## MESR6 LD22716p in Drosophila melanogaster [Q9VVW6]

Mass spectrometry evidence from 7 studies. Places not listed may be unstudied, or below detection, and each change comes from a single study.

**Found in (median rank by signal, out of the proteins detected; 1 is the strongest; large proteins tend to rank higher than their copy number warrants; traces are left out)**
- S2R+ cells  no. 1100 of 4200 (1 study)
- prepupa  no. 2200 of 6900 (1 study)
- testis  no. 3300 of 5700 (1 study)
- head  no. 3800 of 6200 (2 studies, 3100 to 4500)

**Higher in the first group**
- salm knockdown vs wild type [indirect flight muscles of adult Drosophila melanogaster]: 2-fold (n=2)
- 0 h RPF vs -4 h RPF [midguts of w1118 Drosophila melanogaster animals]: 1.7-fold (n=4)